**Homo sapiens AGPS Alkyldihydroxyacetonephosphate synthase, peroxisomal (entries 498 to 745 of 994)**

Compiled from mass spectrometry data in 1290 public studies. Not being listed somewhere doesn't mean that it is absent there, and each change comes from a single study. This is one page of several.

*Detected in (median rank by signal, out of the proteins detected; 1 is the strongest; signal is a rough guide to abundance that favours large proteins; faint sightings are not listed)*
HK-2 cells (Homo sapiens with Severe acute respiratory syndrome coronavirus 2) | no. 1400 of 4300 (1 study)
bone marrow mesenchymal stromal cells | no. 1500 of 4800 (2 studies)
CFPAC-1 cells | no. 1000 of 2300 (1 study)
white matter | no. 1800 of 6900 (1 study)
circulating osteoprogenitor cells | no. 1200 of 2900 (1 study)
hepatocyte spheroids | no. 1200 of 3200 (3 studies, 1100 to 1300)
iPSC-derived myoblasts | no. 1700 of 5700 (1 study)
AC16 cells | no. 1800 of 6500 (2 studies, 1500 to 2100)
germinal vesicle oocytes | no. 1700 of 6000 (1 study)
Capan-2 cells | no. 1100 of 2400 (3 studies, 1000 to 1200)
colon goblet cells | no. 1800 of 6800 (1 study)
SUIT-2 cells | no. 1100 of 2500 (1 study)
HEK293 Flp-In cells | no. 2000 of 8400 (1 study)
UPMM2 cells | no. 1200 of 3000 (1 study)
pancreatic β-like cell spheroids | no. 1100 of 2400 (1 study)
KCNR cells | no. 2100 of 8700 (1 study)
myotubes | no. 1100 of 2500 (3 studies, 650 to 1700)
LNCaP AI cells | no. 1800 of 6700 (1 study)
myoblasts | no. 1200 of 2700 (2 studies, 650 to 1700)
pluripotent stem cell-derived neurons | no. 1400 of 4100 (1 study)
MKL-1 cells (Homo sapiens with Merkel cell polyomavirus) | no. 1400 of 3900 (1 study)
BJ-5ta cells | no. 1800 of 6400 (1 study)
cardiac organoids | no. 1600 of 5200 (2 studies, 1300 to 2000)
Ishikawa cells | no. 1700 of 5400 (2 studies, 1500 to 1800)
liver | no. 1600 of 4700 (19 studies, middle half 1300 to 1800)
HCC827 cells | no. 1500 of 4500 (2 studies, 560 to 2500)
TIG-3 cells | no. 1900 of 6700 (1 study)
intermediate monocytes | no. 1500 of 4100 (1 study)
UPMD2 cells | no. 1300 of 3200 (1 study)
limbal epithelial stem cells | no. 1500 of 4100 (1 study)
iPSC-derived skeletal muscle cells | no. 780 of 1200 (1 study)
neuroblastoma cells | no. 1400 of 3800 (1 study)
RC-K8 cells | no. 2000 of 7800 (1 study)
HSC-6 cells | no. 1300 of 3200 (1 study)
bone marrow leukemic blasts | no. 1100 of 2200 (1 study)
pericytes (Homo sapiens with Human immunodeficiency virus 1 with Severe acute respiratory syndrome coronavirus 2) | no. 1900 of 6500 (1 study)
olfactory neuroepithelial cells | no. 1300 of 2900 (1 study)
Mast97 cells | no. 2200 of 8700 (1 study)
JSQ-3 cells | no. 1300 of 3300 (1 study)
gingival epithelial cells | no. 790 of 1100 (1 study)
monocytes | no. 1300 of 2900 (4 studies, 560 to 1400)
LP-1 cells | no. 2100 of 8100 (1 study)
keratinocytes | no. 1500 of 4100 (6 studies, 530 to 1700)
DKFZ-BT66 cells | no. 1800 of 5700 (1 study)
A-498 cells | no. 2000 of 7400 (1 study)
iPSC-derived midbrain progenitor cells | no. 1900 of 6700 (1 study)
MUTZ-3 cells | no. 1500 of 4200 (1 study)
synovial fibroblasts | no. 1800 of 6000 (1 study)
HFF cells infected with parasites (Toxoplasma gondii with Homo sapiens) | no. 1500 of 4000 (1 study)
H226 cells | no. 1300 of 3100 (1 study)
lung | no. 1700 of 4700 (7 studies, 1100 to 2800)
pericytes (Homo sapiens with Severe acute respiratory syndrome coronavirus 2) | no. 1900 of 6500 (1 study)
transplanted colon organoids | no. 1600 of 4700 (1 study)
temporal artery | no. 1600 of 4200 (1 study)
cardiac fibroblasts | no. 1400 of 3200 (2 studies, 890 to 1900)
colon organoids | no. 1400 of 3300 (3 studies, 620 to 1500)
Huh7 xenograft tumor (Homo sapiens with Mus musculus) | no. 1600 of 4400 (1 study)
HFF-1 cells | no. 1700 of 4700 (4 studies, 1500 to 2400)
OE19 cells | no. 1400 of 3200 (1 study)
KURAMOCHI cells | no. 1700 of 5100 (1 study)
WPMY-1 cells | no. 1400 of 3100 (1 study)
EBC-1 cells | no. 1700 of 5000 (2 studies, 1700 to 1800)
brainstem organoids | no. 1300 of 3000 (1 study)
hTERT-BJ-5ta fibroblasts | no. 1200 of 2300 (1 study)
2-cell embryo | no. 1900 of 6100 (1 study)
hepatic progenitor cells | no. 1400 of 3400 (1 study)
differentiated neurons | no. 1400 of 3200 (1 study)
blastocyst | no. 1900 of 5800 (1 study)
podocytes | no. 1300 of 2700 (2 studies, 910 to 1700)
SiHa cells | no. 950 of 1400 (1 study)
jejunal enterocytes | no. 2000 of 6200 (1 study)
Caki-1 cells | no. 1300 of 2800 (2 studies, 1300 to 1400)
HFF-1 cells (Homo sapiens with Monkeypox virus) | no. 1400 of 3000 (1 study)
92-1 cells | no. 1400 of 2900 (1 study)
primary hepatocytes | no. 1900 of 5400 (2 studies, 1700 to 2000)
intrahepatic cholangiocarcinoma cell lines | no. 1300 of 2700 (1 study)
prefrontal cortex | no. 2400 of 8500 (1 study)
tumor | no. 2000 of 6200 (1 study)
colorectal tumor | no. 1800 of 5100 (4 studies, 1200 to 2300)
kidney cortex | no. 2000 of 6200 (1 study)
Hs 766T cells | no. 1300 of 2400 (2 studies, 1100 to 1400)
HCT-15 cells | no. 2000 of 5900 (2 studies, 1400 to 2600)
adrenal gland | no. 2100 of 6300 (3 studies, 1500 to 2500)
endometrium | no. 1600 of 4000 (1 study)
ovarian tumor | no. 2200 of 7300 (3 studies, 1700 to 2500)
bone marrow mesenchymal progenitor cells | no. 1500 of 3500 (1 study)
HFFF2 cells | no. 2100 of 6700 (1 study)
ovarian carcinoma | no. 1700 of 4400 (1 study)
oral squamous cell carcinoma | no. 1800 of 4600 (1 study)
MCF-7 cells | no. 2300 of 7400 (5 studies, 1000 to 4900)
diffuse intrinsic pontine glioma cells | no. 1500 of 3300 (1 study)
LNCaP cells | no. 2000 of 6000 (7 studies, 830 to 4600)
NUGC cells | no. 1300 of 2200 (1 study)
HCC1937 cells | no. 1700 of 4100 (1 study)
glioblastoma tumor | no. 1500 of 3100 (1 study)
MRC-5 cells | no. 1800 of 4700 (2 studies, 1200 to 2400)
gingival fibroblasts (Homo sapiens with Human alphaherpesvirus 1) | no. 1900 of 5200 (1 study)
ACH-3P cells | no. 1400 of 2600 (1 study)
LGG275 astrocytoma cells | no. 2000 of 5300 (1 study)
BE(2)-C cells | no. 2300 of 7400 (1 study)
hESC-derived organoids | no. 2300 of 7200 (1 study)
hepatocytes | no. 1600 of 3500 (7 studies, 1200 to 2100)
A2780 cells | no. 2300 of 7300 (3 studies, 1500 to 2500)
retinal pigment epithelium | no. 2300 of 7100 (1 study)
cytotrophoblast progenitor cells | no. 1500 of 2900 (1 study)
Burkitt lymphoma tumor | no. 1900 of 4900 (1 study)
SK-N-BE(2)-C cells | no. 1900 of 4700 (1 study)
MDA-MB-415 cells | no. 1800 of 4000 (1 study)
breast | no. 1800 of 4200 (2 studies, 1700 to 1900)
OVSAHO cells | no. 2000 of 5000 (1 study)
2102Ep cells | no. 1600 of 3200 (1 study)
colon mucosa | no. 1700 of 3700 (4 studies, 1300 to 1900)
HMEC-1 cells | no. 1600 of 3300 (1 study)
foreskin fibroblasts | no. 1500 of 3000 (3 studies, 1400 to 1700)
HLE-B3 cells | no. 1900 of 4600 (1 study)
pancreatic neuroendocrine neoplasm | no. 2400 of 7000 (1 study)
IMR-90 cells | no. 2500 of 7500 (1 study)
pleura | no. 2100 of 5500 (1 study)
iPSC-derived retinal pigment epithelium | no. 2500 of 7600 (1 study)
WaGa cells (Homo sapiens with Merkel cell polyomavirus) | no. 1800 of 4200 (1 study)
HK-2 cells | no. 2000 of 4600 (2 studies, 1200 to 2800)
neural stem cell spheroids | no. 1500 of 2600 (1 study)
BT-474 cells | no. 2100 of 5600 (3 studies, 1800 to 2200)
kidney organoids | no. 1900 of 4200 (1 study)
IMR-32 cells | no. 1600 of 3200 (1 study)
myoblasts (Homo sapiens with Zika virus) | no. 1700 of 3300 (1 study)
iPSC-derived cardiomyocyte differentiation culture | no. 1900 of 4400 (1 study)
skeletal muscle fibers | no. 1500 of 2800 (2 studies, 1500 to 1600)
temporal cortex | no. 2100 of 5300 (1 study)
carotid artery | no. 1400 of 2200 (1 study)
cerebral cortex | no. 2300 of 6200 (2 studies, 2200 to 2400)
choroid plexus organoids | no. 2300 of 6300 (1 study)
kidney | no. 1900 of 4200 (4 studies, 1500 to 2900)
mammary xenograft tumor (Homo sapiens with Mus musculus) | no. 2600 of 8100 (1 study)
brown adipocytes | no. 1600 of 3100 (1 study)
hippocampal graft (Homo sapiens with Mus musculus) | no. 2600 of 7600 (1 study)
adipose-derived stem cells | no. 1600 of 3100 (1 study)
KM12L4a cells | no. 2200 of 5600 (1 study)
MKN cells | no. 1400 of 2200 (1 study)
HEK293A cells | no. 2000 of 4400 (1 study)
craniopharyngioma | no. 1800 of 3600 (1 study)
BT-549 cells | no. 2500 of 7000 (3 studies, 2400 to 4400)
PeTa cells | no. 1800 of 3700 (1 study)
sperm | no. 2100 of 5000 (5 studies, 1600 to 2300)
telencephalic organoids | no. 2300 of 5900 (1 study)
cortical neurons | no. 1400 of 2200 (1 study)
thoracic aorta | no. 2500 of 6800 (1 study)
head and neck squamous cell carcinoma tumor | no. 2900 of 9200 (1 study)
skeletal muscle | no. 2200 of 4900 (2 studies, 1500 to 2800)
synovial membrane | no. 2600 of 7000 (1 study)
heart | no. 1600 of 2800 (1 study)
adrenal medulla | no. 1500 of 2400 (1 study)
prostate cancer organoids | no. 2600 of 7100 (1 study)
muscle-tendon tissue | no. 1700 of 3000 (1 study)
Huh1 cells | no. 2400 of 5900 (2 studies, 1700 to 3100)
ascending colon | no. 1500 of 2300 (1 study)
HepaRG cells | no. 1500 of 2400 (1 study)
premotor cortex | no. 1900 of 3700 (1 study)
colon | no. 2100 of 4400 (5 studies, 1400 to 2600)
stem cell-derived cardiomyocyte aggregates | no. 2000 of 4000 (1 study)
right atrium | no. 2300 of 5300 (1 study)
blood | no. 1800 of 3400 (1 study)
SQ20B cells | no. 1800 of 3200 (1 study)
22Rv1 cells | no. 2300 of 5100 (8 studies, middle half 1700 to 2700)
LN-18 cells | no. 1500 of 2300 (1 study)
aortic smooth muscle cells | no. 2300 of 5300 (1 study)
KM12 cells | no. 2400 of 5500 (2 studies, 2100 to 2600)
ileum | no. 1900 of 3500 (1 study)
neurons | no. 2500 of 5800 (1 study)
brainstem | no. 2100 of 4000 (1 study)
left atrium | no. 2400 of 5300 (1 study)
kidney tubules | no. 2300 of 5000 (1 study)
SU-DIPGXIII cells | no. 1700 of 2600 (1 study)
cartilage chondrocytes | no. 1800 of 3100 (1 study)
jejunal mucosa | no. 2600 of 6400 (1 study)
A431/CCKBR cells | no. 2000 of 3500 (1 study)
double-positive cells | no. 2500 of 5800 (1 study)
heart left ventricle | no. 2500 of 5500 (3 studies, 1900 to 2800)
activated CD4+ T cells | no. 2000 of 3400 (1 study)
melanoma | no. 2900 of 7400 (2 studies, 2000 to 3700)
HepG2 cells | no. 2800 of 6700 (17 studies, middle half 2400 to 3400)
AMO-1 cells | no. 2100 of 3900 (2 studies, 1800 to 2400)
articular chondrocytes | no. 2900 of 7200 (1 study)
stem cell-derived islets | no. 2300 of 4700 (1 study)
pancreatic islets | no. 2300 of 4700 (1 study)
tonsil | no. 2400 of 5000 (1 study)
vertebra | no. 2600 of 5700 (1 study)
coronary artery smooth muscle cells | no. 2100 of 3600 (2 studies, 1900 to 2200)
HD-MB03 cells | no. 2300 of 4300 (2 studies, 1800 to 2800)
breast tumor | no. 2300 of 4400 (6 studies, 1300 to 3000)
iPSC-derived midbrain dopaminergic neurons | no. 2900 of 6800 (2 studies, 2300 to 3500)
rectal cancer | no. 2200 of 4000 (1 study)
brain | no. 2600 of 5700 (2 studies, 2200 to 3100)
subcutaneous adipose tissue | no. 2200 of 3900 (2 studies, 1600 to 2900)
alveolar type 2 epithelial cells | no. 1800 of 2600 (1 study)
exocrine pancreas parenchyma | no. 2700 of 5900 (1 study)
esophagus | no. 2800 of 5900 (2 studies, 2100 to 3400)
urinary bladder | no. 2400 of 4600 (1 study)
pelvis | no. 2700 of 5400 (1 study)
epidermis of skin equivalent | no. 2200 of 3700 (1 study)
skull | no. 2600 of 5100 (1 study)
teratoma | no. 2100 of 3400 (1 study)
VCaP cells | no. 2900 of 6300 (2 studies, 2500 to 3300)
medulloblastoma | no. 3300 of 7700 (2 studies, 2400 to 4200)
pancreatic stroma | no. 2700 of 5300 (1 study)
left ventricle | no. 2800 of 5600 (4 studies, 2200 to 3400)
induced regulatory T cells | no. 2200 of 3500 (1 study)
frontal lobe | no. 2000 of 2900 (1 study)
thymus | no. 2100 of 3100 (1 study)
skin | no. 2300 of 3700 (5 studies, 1600 to 3200)
hippocampus | no. 2700 of 4800 (1 study)
brain organoids (Homo sapiens with Oropouche virus) | no. 2800 of 5200 (1 study)
olfactory bulb | no. 2300 of 3300 (1 study)
occipital cortex | no. 2400 of 3800 (1 study)
myocardium | no. 3100 of 6000 (1 study)
CD4+CCR6+ T cells | no. 2800 of 5000 (1 study)
memory T cells | no. 3000 of 5500 (1 study)
colorectal adenoma | no. 2900 of 5200 (2 studies, 2500 to 3300)
honeycomb cyst airway | no. 2400 of 3500 (1 study)
carotid atherosclerotic plaque | no. 2700 of 4400 (1 study)
T47D cells | no. 2800 of 4800 (3 studies, 830 to 3800)
substantia nigra | no. 2900 of 5000 (2 studies, 2700 to 3200)
frontal cortex | no. 2700 of 4100 (1 study)
interventricular septum | no. 3100 of 5400 (1 study)
thyroid gland | no. 2800 of 4000 (1 study)
pancreas | no. 3500 of 6300 (2 studies, 3400 to 3500)
vertebra bone marrow | no. 3300 of 5400 (1 study)
naive T cells | no. 3400 of 5400 (1 study)
medulloblastoma tumor | no. 4200 of 8300 (1 study)
high-grade glioma | no. 3200 of 4600 (1 study)
anterior lens capsule | no. 3500 of 5500 (1 study)
entorhinal cortex | no. 3300 of 4800 (1 study)
SK-BR-3 cells | no. 3700 of 5600 (1 study)
pelvis bone marrow | no. 3700 of 5500 (1 study)

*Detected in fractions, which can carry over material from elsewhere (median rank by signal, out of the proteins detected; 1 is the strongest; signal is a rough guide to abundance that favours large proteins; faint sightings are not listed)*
SHEP21N cells, membranes | no. 120 of 3200 (1 study)
K562 cells, mitochondria | no. 130 of 3100 (1 study)
cerebral cortex, sarkosyl-insoluble fraction | no. 120 of 1800 (1 study)
metastatic melanoma tissue, extracellular vesicles | no. 220 of 6000 (1 study)
PNT2 cells, membranes | no. 150 of 3000 (1 study)
HepG2 cells, mitochondria | no. 120 of 1700 (1 study)
HAP1 cells, mitochondria | no. 170 of 2700 (1 study)
NB-EBC1 cells, plasma membrane | no. 230 of 5000 (1 study)
Caco-2 cells, membranes | no. 170 of 2600 (1 study)
HEK293T cells, SEC61b-positive ER membrane vesicles | no. 140 of 1700 (1 study)
PC-3 cells, membranes | no. 270 of 4600 (1 study)
HEK293T cells, REEP5-positive ER membrane vesicles | no. 240 of 3700 (1 study)
U2OS cells, mitochondria | no. 190 of 2100 (1 study)
glioblastoma cells, mitochondria-associated membranes | no. 390 of 7500 (1 study)